# UDP-N-acetylhexosamine pyrophosphorylase-like protein 1 (UAP1L1), Homo sapiens (entries 1 to 272 of 544)

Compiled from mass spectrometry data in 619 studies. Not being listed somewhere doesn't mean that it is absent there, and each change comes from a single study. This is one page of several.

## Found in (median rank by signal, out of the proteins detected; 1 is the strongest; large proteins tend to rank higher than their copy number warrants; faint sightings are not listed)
92-1 cells [no. 360 of 2900 (1 study)]
RC-K8 cells [no. 760 of 7800 (1 study)]
SNU-423 cells [no. 810 of 6600 (1 study)]
K029A cells [no. 820 of 6600 (1 study)]
HCA2 fibroblasts [no. 530 of 2000 (1 study)]
MNT-1 cells [no. 920 of 5800 (2 studies, 850 to 990)]
gingival fibroblasts (Homo sapiens with Human alphaherpesvirus 1) [no. 900 of 5200 (1 study)]
UPMD2 cells [no. 720 of 3200 (1 study)]
microglia [no. 1100 of 7200 (1 study)]
retinal pigment epithelium [no. 1100 of 7100 (1 study)]
Hep3B2.1-7 cells [no. 1100 of 6600 (1 study)]
trophectoderm-like cells [no. 1200 of 8600 (1 study)]
VCaP cells [no. 1100 of 6300 (2 studies, 880 to 1300)]
iPSC-derived microglia [no. 950 of 4800 (4 studies, 660 to 1500)]
foreskin fibroblasts [no. 1000 of 4900 (2 studies, 780 to 1200)]
BT-474 cells [no. 1100 of 5800 (4 studies, 770 to 1100)]
BE(2)-C cells [no. 1300 of 7400 (1 study)]
iPSC-derived macrophages [no. 1000 of 4500 (4 studies, 690 to 1500)]
naive pluripotent stem cells [no. 1000 of 4300 (1 study)]
kidney endothelial cells [no. 1500 of 8500 (1 study)]
lymphoma cell lines [no. 1500 of 9100 (1 study)]
MEL202 R625G-DEG cells [no. 1400 of 7900 (1 study)]
monocyte-derived macrophages [no. 1100 of 4300 (9 studies, middle half 660 to 1400)]
ML-2 cells [no. 1300 of 5800 (1 study)]
cardiac endothelial cells [no. 1600 of 8400 (1 study)]
NB1 cells [no. 1600 of 8300 (2 studies, 1200 to 2000)]
VL-17A cells [no. 1400 of 6100 (1 study)]
endothelial colony forming cells [no. 1600 of 8300 (1 study)]
Mono-Mac-6 cells [no. 1400 of 6000 (1 study)]
HFFF-TERT fibroblasts (Homo sapiens with human cytomegalovirus) [no. 1400 of 5800 (1 study)]
lung endothelial cells [no. 1700 of 8500 (1 study)]
cultured adipocytes [no. 1400 of 6000 (1 study)]
WM239A cells [no. 1500 of 7200 (1 study)]
fibroblasts (Homo sapiens with human cytomegalovirus) [no. 1500 of 6600 (1 study)]
HFFF-TERT fibroblasts [no. 1500 of 6900 (2 studies, 1400 to 1600)]
bone marrow mesenchymal progenitor cells [no. 1100 of 3500 (1 study)]
kidney tubules [no. 1300 of 5000 (1 study)]
THP-1 macrophages (Homo sapiens with Vaccinia virus) [no. 1600 of 7200 (1 study)]
MM6 cells [no. 1400 of 5900 (1 study)]
endothelial cells [no. 1200 of 4300 (1 study)]
Hs 578T cells [no. 1400 of 5500 (1 study)]
CD8+ T cells [no. 1000 of 2900 (1 study)]
A-498 cells [no. 1400 of 5300 (2 studies, 1100 to 1600)]
HUVEC [no. 1700 of 7500 (4 studies, 1400 to 2300)]
GSC456 glioblastoma stem cells [no. 1600 of 7000 (1 study)]
BT-549 cells [no. 1600 of 7000 (3 studies, 1100 to 3500)]
HFFF-TERT fibroblasts (Homo sapiens with Vaccinia virus) [no. 1600 of 6900 (2 studies, 1500 to 1700)]
HFFF2 cells (Homo sapiens with Human betaherpesvirus 5) [no. 1600 of 6800 (1 study)]
1BR3-hTERT cells [no. 1700 of 7400 (1 study)]
NCI-H1650 cells [no. 1100 of 3300 (1 study)]
pancreatic stellate cells [no. 1300 of 4200 (1 study)]
LN-229 cells [no. 640 of 1100 (1 study)]
internal thoracic artery endothelial cells [no. 1100 of 3000 (1 study)]
U-87 MG cells [no. 1400 of 5200 (4 studies, 1200 to 1900)]
U937 cells [no. 1500 of 5400 (6 studies, 1300 to 3400)]
HFFF-TERT fibroblasts (Homo sapiens with Human betaherpesvirus 5) [no. 1700 of 7000 (2 studies, 1500 to 1900)]
brain endothelial cells [no. 1900 of 8500 (1 study)]
RKO cells [no. 1500 of 5600 (8 studies, middle half 980 to 2000)]
myotubes [no. 1400 of 4800 (1 study)]
THP-1 macrophages [no. 1400 of 4800 (8 studies, middle half 1300 to 1600)]
MelJuSo cells [no. 1700 of 6700 (1 study)]
T24 cells [no. 1800 of 7700 (2 studies, 1500 to 2100)]
aortic endothelial cells [no. 1600 of 6100 (2 studies, 1400 to 1800)]
HFF-1 cells [no. 1500 of 5400 (3 studies, 1300 to 3600)]
MDA-MB-231-LM2 cells [no. 1600 of 5600 (1 study)]
blood outgrowth endothelial cells [no. 1900 of 8300 (1 study)]
OE19 cells [no. 1200 of 3200 (1 study)]
mammary xenograft tumor (Homo sapiens with Mus musculus) [no. 1900 of 8100 (1 study)]
SK-BR-3 cells [no. 1600 of 5600 (3 studies, 480 to 2300)]
osteoblasts [no. 1800 of 7100 (1 study)]
liver endothelial cells [no. 2000 of 8400 (1 study)]
articular chondrocytes [no. 1800 of 7200 (1 study)]
T47D cells [no. 1400 of 4300 (8 studies, middle half 1100 to 1800)]
HCCLM3 cells [no. 1700 of 5800 (1 study)]
skin mast cells [no. 1200 of 2900 (1 study)]
mature monocyte-derived dendritic cells (Homo sapiens with human herpesvirus 1) [no. 1300 of 3800 (1 study)]
ReN-derived astrocytes [no. 1100 of 2300 (1 study)]
skin fibroblasts [no. 1600 of 5100 (4 studies, 1200 to 2400)]
brain microvascular endothelial cells [no. 1600 of 4900 (5 studies, 990 to 2200)]
macrophages [no. 1300 of 3600 (2 studies, 1100 to 1500)]
GAMG cells [no. 1900 of 7000 (2 studies, 960 to 2800)]
SaOS-2 cells [no. 1600 of 5400 (2 studies, 1400 to 1900)]
LM2 cells [no. 1900 of 7400 (1 study)]
mammary epithelial and breast cancer cell lines [no. 1500 of 4300 (1 study)]
kidney tubulointerstitium [no. 1900 of 6800 (1 study)]
SK-MEL-28 cells [no. 2400 of 11000 (1 study)]
coronary artery endothelial cells [no. 1600 of 4700 (3 studies, 1100 to 2100)]
OCI cells [no. 1200 of 2900 (1 study)]
midbrain organoids [no. 1800 of 6300 (1 study)]
pheochromocytoma cells [no. 1400 of 3600 (1 study)]
monocytes [no. 1400 of 3400 (2 studies, 1300 to 1500)]
glioblastoma cells [no. 1900 of 6400 (5 studies, 1200 to 2800)]
skin-derived mast cells [no. 1500 of 4100 (1 study)]
LS180 cells [no. 2500 of 11000 (1 study)]
monocytes (Homo sapiens with Zika virus) [no. 1300 of 2800 (1 study)]
H4 cells [no. 1700 of 5100 (1 study)]
fibroblasts (Homo sapiens with Murine respirovirus) [no. 2100 of 7300 (1 study)]
Caco-2 cells [no. 1700 of 5200 (5 studies, 880 to 4600)]
dermal fibroblasts [no. 1800 of 5700 (7 studies, 840 to 3300)]
glioma stem cells [no. 2200 of 8500 (2 studies, 1800 to 2700)]
BJ-5ta cells [no. 1900 of 6400 (1 study)]
lung microvascular endothelial cells [no. 1600 of 4600 (1 study)]
lentoid bodies [no. 2300 of 8700 (1 study)]
melanoma [no. 2100 of 7300 (3 studies, 1400 to 2200)]
tumor-associated macrophages [no. 1700 of 4700 (2 studies, 980 to 2300)]
iPSC-derived retinal pigment epithelium [no. 2100 of 7600 (1 study)]
Capan-2 cells [no. 1700 of 4900 (1 study)]
D283 Med cells [no. 2400 of 9600 (1 study)]
IMR-90 cells [no. 2100 of 7500 (1 study)]
olfactory neuroepithelial cells [no. 1300 of 2900 (1 study)]
cardiac microtissue [no. 1400 of 3300 (1 study)]
monocyte-derived mature dendritic cells (Homo sapiens with Human alphaherpesvirus 1) [no. 1600 of 3900 (1 study)]
pancreas [no. 1900 of 5500 (2 studies, 950 to 2800)]
anterior lens capsule [no. 1900 of 5500 (1 study)]
brain [no. 1800 of 5100 (3 studies, 1200 to 2700)]
JeKo-1 cells [no. 1900 of 5500 (1 study)]
HAP1 cells [no. 2200 of 7100 (9 studies, middle half 2000 to 2700)]
circulating osteoprogenitor cells [no. 1400 of 2900 (1 study)]
Huh7 cells (Homo sapiens with MERS coronavirus) [no. 2100 of 6900 (1 study)]
SW480 and SW620 cells [no. 1600 of 3700 (1 study)]
exocrine pancreas [no. 2100 of 6700 (1 study)]
patient-derived glioblastoma cells [no. 1700 of 4100 (1 study)]
GP2d cells [no. 2100 of 6200 (1 study)]
UMRC-2 cells [no. 1300 of 2400 (1 study)]
pancreatic neuroendocrine neoplasm [no. 2200 of 7000 (1 study)]
Huh1 cells [no. 2000 of 5900 (2 studies, 1500 to 2600)]
adipose tissue mast cells [no. 1400 of 3000 (1 study)]
HFF-1 cells (Homo sapiens with Monkeypox virus) [no. 1500 of 3000 (1 study)]
Ewing sarcoma cells [no. 2300 of 7300 (1 study)]
substantia nigra [no. 1900 of 5200 (1 study)]
NCH82 cells [no. 1400 of 2600 (1 study)]
medulloblastoma [no. 2400 of 8200 (1 study)]
THP-1 cells [no. 2000 of 5500 (14 studies, middle half 1600 to 2600)]
HT-29 cells [no. 2600 of 9100 (3 studies, 2400 to 5500)]
monocyte-derived mature dendritic cells [no. 1700 of 3900 (1 study)]
U251 cells [no. 2000 of 5400 (3 studies, 1600 to 4600)]
MCF10A cells [no. 2300 of 7400 (3 studies, 1600 to 2500)]
medulloblastoma tumor [no. 2500 of 8300 (1 study)]
KG-1a cells [no. 2100 of 6000 (1 study)]
Ishikawa cells [no. 2000 of 5400 (2 studies, 1800 to 2200)]
MFM223 and MDA-MB-231 cells [no. 2300 of 6900 (1 study)]
THP-1 cells (Homo sapiens with Semliki Forest virus) [no. 2000 of 4900 (1 study)]
mature monocyte-derived dendritic cells [no. 1700 of 3800 (1 study)]
MDA-MB-231 cells [no. 2100 of 5800 (20 studies, middle half 1300 to 2600)]
neuroblastoma cells [no. 1700 of 3800 (1 study)]
SK-MEL-147 cells [no. 2500 of 8000 (1 study)]
mature monocyte-derived dendritic cells (Homo sapiens with human herpesvirus 2) [no. 1700 of 3800 (1 study)]
LS1034 cells [no. 2500 of 7900 (1 study)]
U1 cells (Homo sapiens with Human immunodeficiency virus 1) [no. 2300 of 6400 (1 study)]
NCI-H660 cells [no. 2800 of 9500 (1 study)]
pancreatic tumor [no. 2600 of 8200 (2 studies, 2400 to 2900)]
right atrium [no. 2100 of 5200 (2 studies, 2000 to 2200)]
synovial membrane [no. 2400 of 7000 (1 study)]
skin tumor [no. 2300 of 6500 (1 study)]
monocyte-derived mature dendritic cells (Homo sapiens with Human alphaherpesvirus 2) [no. 1800 of 3900 (1 study)]
umbilical vein endothelial cells [no. 2200 of 5900 (3 studies, 1500 to 2800)]
mobilized peripheral blood CD34+ cells [no. 2700 of 8300 (1 study)]
HFFF2 cells [no. 2400 of 6700 (1 study)]
LGG275 astrocytoma cells [no. 2100 of 5300 (1 study)]
1321N1 cells [no. 3100 of 11000 (1 study)]
Huh7 cells [no. 2600 of 7800 (6 studies, 2400 to 3500)]
left atrium [no. 2100 of 5300 (1 study)]
Merkel cell carcinoma xenograft tumor (Homo sapiens with Mus musculus) [no. 3100 of 11000 (1 study)]
kidney cortex [no. 2400 of 6200 (1 study)]
left ventricle [no. 2400 of 6200 (3 studies, 1900 to 3100)]
pancreatic islets [no. 2500 of 6900 (1 study)]
HEL cells [no. 2200 of 5500 (1 study)]
kidney tubular epithelial cells [no. 2900 of 9200 (1 study)]
UPMM2 cells [no. 1700 of 3000 (1 study)]
HaCaT cells [no. 2600 of 7500 (4 studies, 1500 to 4100)]
bone marrow mesenchymal stromal cells [no. 2300 of 5800 (1 study)]
OCI-AML3 cells [no. 2400 of 6000 (1 study)]
white matter [no. 2200 of 5200 (2 studies, 1900 to 2500)]
dermal microvascular endothelial cells [no. 2500 of 6700 (2 studies, 1900 to 3100)]
MO3.13 cells [no. 1500 of 2400 (2 studies, 950 to 2100)]
breast tumor [no. 2200 of 4900 (3 studies, 1700 to 3100)]
AML cells [no. 2400 of 5700 (2 studies, 2200 to 2500)]
A2780 cells [no. 2700 of 7300 (3 studies, 2200 to 2900)]
AMO-1 cells [no. 2300 of 5300 (1 study)]
coronary artery smooth muscle cells [no. 1900 of 3700 (2 studies)]
MCF-7 cells [no. 2400 of 5900 (23 studies, middle half 1900 to 3100)]
lung [no. 3000 of 8800 (3 studies, 2800 to 3300)]
cortical organoids [no. 2300 of 4900 (1 study)]
Panc-1 cells [no. 2600 of 6600 (5 studies, 890 to 5200)]
HPNE cells [no. 2300 of 4900 (1 study)]
iPSC-derived astrocytes (Homo sapiens with JC polyomavirus) [no. 2800 of 7600 (1 study)]
placenta barrier model [no. 2700 of 7000 (1 study)]
KG-1 cells [no. 2500 of 6000 (1 study)]
OMM2.5 cells [no. 1900 of 3400 (1 study)]
NB4 cells [no. 2000 of 3800 (1 study)]
MM.1S cells [no. 2700 of 6800 (5 studies, 2000 to 3800)]
carotid atherosclerotic plaque [no. 2200 of 4400 (1 study)]
jejunal enteroids [no. 2700 of 6700 (1 study)]
KM12C cells [no. 2700 of 6800 (1 study)]
liver sinusoidal endothelial cells [no. 2800 of 6800 (1 study)]
UPMM3 cells [no. 1900 of 3200 (1 study)]
MV4-11 cells [no. 2800 of 7000 (4 studies, 1200 to 4600)]
sperm [no. 2400 of 5000 (3 studies, 2200 to 3100)]
synovial fibroblasts [no. 2600 of 6000 (1 study)]
22Rv1 cells [no. 2500 of 5600 (6 studies, 2200 to 3100)]
DLD-1 cells [no. 3200 of 9300 (2 studies, 2700 to 3700)]
DAOY cells [no. 2600 of 5900 (2 studies, 610 to 4600)]
kidney [no. 2300 of 4500 (3 studies, 1500 to 2400)]
vertebra bone marrow [no. 2500 of 5400 (1 study)]
MD55A3 cells [no. 3000 of 7700 (1 study)]
HepG2 cells [no. 2800 of 7000 (16 studies, middle half 2100 to 3500)]
astrocytes [no. 1900 of 3200 (2 studies, 1300 to 2600)]
skin [no. 2500 of 5200 (3 studies, 2100 to 3200)]
adipocytes [no. 2100 of 3700 (2 studies, 1600 to 2600)]
HEK293T cells [no. 2900 of 7000 (18 studies, middle half 2500 to 4000)]
jejunal mucosa [no. 2800 of 6400 (1 study)]
PSN1 cells [no. 3300 of 8900 (1 study)]
cardiac fibroblasts [no. 2200 of 3900 (1 study)]
prostate cancer cells [no. 3400 of 9600 (1 study)]
CD34+ hematopoietic stem/progenitor cells [no. 2900 of 7000 (1 study)]
HEL92.1.7 cells [no. 2700 of 5800 (1 study)]
adrenal gland [no. 2900 of 6900 (2 studies, 2700 to 3100)]
U2OS cells [no. 2900 of 7000 (8 studies, middle half 2400 to 3400)]
QBI-293 cells [no. 2900 of 7000 (1 study)]
LS174T cells [no. 2400 of 4700 (2 studies, 1700 to 3100)]
SGBS preadipocytes [no. 1800 of 2600 (1 study)]
head and neck squamous cell carcinoma tumor [no. 3400 of 9200 (1 study)]
SK-HEP-1 cells [no. 2100 of 3600 (1 study)]
hCMEC/D3 cells [no. 2600 of 5500 (2 studies, 1400 to 3900)]
OCI-AML5 cells [no. 2700 of 5900 (1 study)]
HCC1937 cells [no. 2300 of 4100 (1 study)]
Flp-In 293 cells [no. 3100 of 7700 (1 study)]
MCF7 and T47D cells [no. 3100 of 7400 (1 study)]
colorectal tumor [no. 3300 of 8000 (2 studies, 3200 to 3300)]
HepAD38 cells [no. 2400 of 4400 (1 study)]
tear fluid [no. 2100 of 3200 (2 studies, 2000 to 2100)]
cancer-associated fibroblasts [no. 3000 of 6700 (2 studies, 2900 to 3000)]
LX-2 cells [no. 3100 of 7300 (2 studies, 2400 to 3900)]
MOLT-16 cells [no. 2100 of 3400 (1 study)]
SKM-1 cells [no. 2800 of 6000 (1 study)]
bone marrow mesenchymal stem cells [no. 2700 of 5500 (2 studies, 1900 to 3600)]
mitral valve [no. 2000 of 3000 (1 study)]
AGS cells [no. 2700 of 5300 (3 studies, 1800 to 3100)]
Kasumi-1 cells [no. 2700 of 5200 (2 studies, 2500 to 2800)]
cancer cell lines [no. 3100 of 6900 (2 studies, 2700 to 3500)]
Huh7 cells (Homo sapiens with SARS coronavirus) [no. 3000 of 6500 (1 study)]
prostate tumor orthograft (Homo sapiens with Mus musculus) [no. 2000 of 3000 (1 study)]
cholangiocytes [no. 3200 of 7500 (1 study)]
subcutaneous adipose tissue [no. 2600 of 4800 (2 studies)]
oral squamous cell carcinoma [no. 2500 of 4600 (1 study)]
SET-2 cells [no. 2900 of 5900 (1 study)]
Caco-2 cells (Homo sapiens with Severe acute respiratory syndrome coronavirus 2) [no. 2700 of 5100 (4 studies, 1600 to 4700)]
HEK293 Flp-In cells [no. 3500 of 8400 (1 study)]
organotypic epidermis [no. 3100 of 6700 (1 study)]
intestinal epithelial cell monolayers [no. 2800 of 5500 (1 study)]
choroid plexus organoids [no. 3000 of 6300 (1 study)]
cerebral organoids [no. 3200 of 6900 (2 studies, 2900 to 3500)]
HMC3 cells [no. 3500 of 8100 (2 studies, 1700 to 5200)]
UT-7 cells [no. 3000 of 5900 (1 study)]
aortic valve [no. 2400 of 3800 (1 study)]
KBM-7 cells [no. 3400 of 7500 (1 study)]
MCF7-TR cells [no. 2200 of 3100 (1 study)]
MDA-MB-415 cells [no. 2500 of 4000 (1 study)]
Tig120 fibroblasts [no. 2300 of 3500 (1 study)]
renal proximal tubular epithelial cells [no. 3400 of 7500 (1 study)]
mesangial cells [no. 3200 of 6800 (1 study)]
Jurkat cells [no. 3400 of 7500 (7 studies, 2600 to 5200)]
LNCaP cells [no. 3200 of 6600 (3 studies, 2600 to 4100)]
SK-N-BE(2) cells [no. 3200 of 6800 (2 studies, 3100 to 3400)]
renal proximal tubular epithelial cells (Homo sapiens with BK polyomavirus) [no. 3400 of 7500 (1 study)]
diffuse intrinsic pontine glioma cells [no. 2400 of 3800 (1 study)]
breast [no. 3200 of 6600 (2 studies, 2400 to 4100)]
RCC4 cells [no. 3200 of 6300 (1 study)]
SW480 cells [no. 3500 of 7900 (5 studies, 1700 to 4600)]
A549-ACE2 cells (Homo sapiens with Severe acute respiratory syndrome-related coronavirus) [no. 3000 of 5700 (1 study)]
A549-ACE2 cells [no. 3000 of 5700 (1 study)]
SK-MEL-2 cells [no. 3200 of 6600 (1 study)]